Title: Pseudomonas aeruginosa PA14_18860, Methyltranfer_dom domain-containing protein

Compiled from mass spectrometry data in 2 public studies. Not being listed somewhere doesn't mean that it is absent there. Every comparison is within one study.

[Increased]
  transition to carbon starvation (immediately after switch) vs 48 h nitrogen starvation [Pseudomonas aeruginosa UCBPP-PA14 cells in MOPS minimal medium]: 21× (n=4)
  24 h carbon starvation (after nitrogen starvation) vs 48 h nitrogen starvation [Pseudomonas aeruginosa UCBPP-PA14 cells in MOPS minimal medium]: 40× (n=4)
  nutrient-replete growth vs 48 h nitrogen starvation [Pseudomonas aeruginosa UCBPP-PA14 cells in MOPS minimal medium]: 84× (n=4)

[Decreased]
  SsoPox W263I lactonase vs inactive SsoPox 5A8 [Pseudomonas aeruginosa PA14 cultures]: 3.9× (n=4)
  GcL lactonase vs inactive SsoPox 5A8 [Pseudomonas aeruginosa PA14 cultures]: 4.3× (n=4)
  SsoPox W263I plus GcL lactonases vs inactive SsoPox 5A8 [Pseudomonas aeruginosa PA14 cultures]: 3.6× (n=4)